VIT_08s0058g00390, 40S ribosomal protein S4 in Vitis vinifera

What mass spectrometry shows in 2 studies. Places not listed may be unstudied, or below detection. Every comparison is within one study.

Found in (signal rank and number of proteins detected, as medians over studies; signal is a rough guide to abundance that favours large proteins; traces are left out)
- leaf petiole (Vitis vinifera with Grapevine red blotch virus)  rank 120 of 4000 (1 study)
- leaf petiole  rank 140 of 3900 (1 study)
- young leaf (Vitis vinifera with Grapevine red blotch virus)  rank 330 of 2400 (1 study)
- young leaf  rank 440 of 2400 (1 study)
- leaf (Vitis vinifera with Grapevine red blotch virus)  rank 690 of 3000 (1 study)
- leaf  rank 770 of 2900 (1 study)
- berry skin  rank 660 of 1000 (1 study)
- berry skin (Vitis vinifera with Vitis berlandieri with Vitis riparia)  rank 670 of 1000 (1 study)